== Metabolites in roots of uninoculated African bermudagrass line AB39 ==

Line AB39 of African bermudagrass (Cynodon transvaalensis) tolerates sting nematode feeding without losing root length. These are its roots from clones grown in sand in a greenhouse that received no nematodes.

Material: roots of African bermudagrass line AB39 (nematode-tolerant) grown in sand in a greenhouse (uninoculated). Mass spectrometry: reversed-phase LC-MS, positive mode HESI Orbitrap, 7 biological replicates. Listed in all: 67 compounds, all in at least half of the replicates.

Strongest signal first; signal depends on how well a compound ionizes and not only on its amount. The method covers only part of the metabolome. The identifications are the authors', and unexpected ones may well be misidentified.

1. Betaine
2. Glutamic acid
3. Citric acid
4. Glutamine
5. Erythritol
6. Hexose disaccharide
7. 4-Guanidinobutanoic acid
8. Carnitine
9. Glucosamine or Mannosamine
10. Leucine
11. Aspartic acid
12. Isoleucine
13. Tryptophan
14. Proline
15. Glutathione disulfide
16. Phosphocholine
17. Phenylalanine
18. Tyrosine
19. GABA
20. D-Malic acid
21. Hexose
22. Pipecolic acid
23. Hexitol
24. Threonine or Homoserine
25. Pyroglutamic acid
26. 4-Hydroxyphenylglycine
27. Glycerol
28. Alanine or Sarcosine
29. 1-Aminocyclopropanecarboxylic acid
30. 2-Aminoadipic acid or N-Methylglutamic acid
31. Isocitric acid
32. Phosphate
33. Picolinic acid
34. Phenethylamine
35. 5'-Deoxyadenosine
36. LL-2,6-Diaminopimelic acid
37. Pantothenic acid
38. LPC 16:0
39. Guanine
40. Hexose 6-phosphate
41. Pyridoxal
42. Trigonelline
43. Quinic acid
44. Methionine
45. Cytosine
46. 2-Oxoglutaric acid
47. Urocanic acid
48. Pentitol
49. N-alpha-Acetyllysine
50. Isocytosine
51. Methyl beta-D-galactoside
52. trans-Cinnamic acid
53. Sulcatol
54. Citrulline
55. Uric acid
56. Succinic acid
57. Palmitoleic acid
58. Lactic acid
59. Creatine
60. LPE 18:1
61. Camphor
62. Stachyose
63. Eugenol or Isoeugenol
64. Arachidonic acid
65. Caffeic acid
66. Spermidine
67. Nonanoic acid

Glycine betaine, glutamate and citrate are the most prominent compounds. Branched-chain and aromatic amino acids and proline also rank fairly high.